CPPED1 – Serine/threonine-protein phosphatase CPPED1 in Sus scrofa

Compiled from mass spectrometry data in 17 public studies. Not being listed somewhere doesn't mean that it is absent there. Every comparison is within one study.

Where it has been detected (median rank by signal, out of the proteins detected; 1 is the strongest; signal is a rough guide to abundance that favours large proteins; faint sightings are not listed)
  stomach pylorus | no. 470 of 3000 (1 study)
  fermented sausage (Sus scrofa with Lactococcus lactis) | no. 590 of 1900 (1 study)
  peripheral blood mononuclear cells | no. 820 of 2800 (1 study)
  kidney | no. 1100 of 3300 (1 study)
  lung | no. 1500 of 6100 (1 study)
  distal colon | no. 1200 of 3200 (1 study)
  jejunum | no. 1400 of 3500 (1 study)
  pancreas | no. 1900 of 6500 (2 studies, 1500 to 2400)
  cerebral cortex | no. 1800 of 4600 (1 study)
  duodenum | no. 1500 of 3500 (1 study)
  heart left ventricle | no. 1700 of 3500 (1 study)
  pituitary gland | no. 2200 of 6400 (1 study)
  proximal colon | no. 1700 of 3500 (1 study)
  caudate nucleus | no. 2000 of 5100 (1 study)
  right atrium | no. 2000 of 5200 (1 study)
  ileum | no. 1800 of 3300 (1 study)
  left atrium | no. 2200 of 5200 (1 study)
  left ventricle | no. 2300 of 5000 (1 study)
  endometrium | no. 2400 of 5100 (1 study)
  right ventricle | no. 2500 of 5000 (1 study)
  liver | no. 2200 of 3700 (2 studies, 1200 to 3100)
  skeletal muscle | no. 2000 of 3000 (1 study)
  longissimus dorsi muscle | no. 2700 of 5100 (1 study)
  anterior pituitary cells | no. 3300 of 6400 (1 study)